## USP12 (USP domain-containing protein) in Gallus gallus [A0A1D5PK45]

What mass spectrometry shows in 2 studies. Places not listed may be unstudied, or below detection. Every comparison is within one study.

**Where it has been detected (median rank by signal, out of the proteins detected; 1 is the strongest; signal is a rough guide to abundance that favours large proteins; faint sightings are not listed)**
brain: rank 4000 of 6300 (1 study)
chondrogenic micromass culture: rank 4000 of 5900 (1 study)

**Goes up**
day 15 vs day 1 of chondrogenic culture [chondrogenic micromass cultures from chicken embryonic limb bud chondroprogenitor cells]: 2× (n=3)